Y92H12BR.3 – Uncharacterized protein Y92H12BR.3, Caenorhabditis elegans

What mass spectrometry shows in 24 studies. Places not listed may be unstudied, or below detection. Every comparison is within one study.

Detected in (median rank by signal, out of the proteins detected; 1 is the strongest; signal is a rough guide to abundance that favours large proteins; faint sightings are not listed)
* embryo [rank 440 of 1900 (1 study)]
* whole body [rank 960 of 5100 (7 studies, 430 to 1700)]
* gonad [rank 710 of 2500 (1 study)]
* whole animal [rank 1100 of 5500 (2 studies, 1000 to 1100)]
* young adult [rank 1100 of 4900 (3 studies, 720 to 1300)]
* whole organism [rank 1200 of 4100 (6 studies, 530 to 1400)]
* L4 larva [rank 1500 of 6000 (1 study)]
* larva [rank 1200 of 3300 (1 study)]
* gravid adult [rank 1200 of 3400 (1 study)]
* intestine [rank 1200 of 2100 (1 study)]
* adult worm [rank 1300 of 2100 (1 study)]
* dauer larva [rank 1600 of 3100 (1 study)]

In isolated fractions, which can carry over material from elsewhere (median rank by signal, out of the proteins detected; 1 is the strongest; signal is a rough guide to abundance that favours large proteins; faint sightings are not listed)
* L4 larva, mitochondria [rank 460 of 5900 (1 study)]
* whole animal, polysomes [rank 330 of 2900 (1 study)]

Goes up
* single whole adult Caenorhabditis elegans worms | adult day 10 vs adult day 1 | 2.1x (n=10)
* single whole adult Caenorhabditis elegans worms | adult day 5 vs adult day 1 | 1.7x (n=11)
* whole daf-2(e1370) mutant Caenorhabditis elegans larvae | L3 larvae (exiting dauer) vs dauer larvae | 2.5x (n=3)
* whole adult C. elegans worms | day 5 vs day 1 of adulthood, wild type | 1.9x (n=4)
* whole adult C. elegans worms | day 15 vs day 1 of adulthood, wild type | 2.9x (n=4)

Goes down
* whole adult C. elegans worms | daf-2(e1370) vs wild type, both at day 15 of adulthood | 1.7x (n=4)

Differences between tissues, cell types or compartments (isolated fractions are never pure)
* Caenorhabditis elegans | gonad vs intestine, single-worm tissue | 2.1x higher (n=6)
* Caenorhabditis elegans | gonad vs intestine | 2.3x higher (n=3)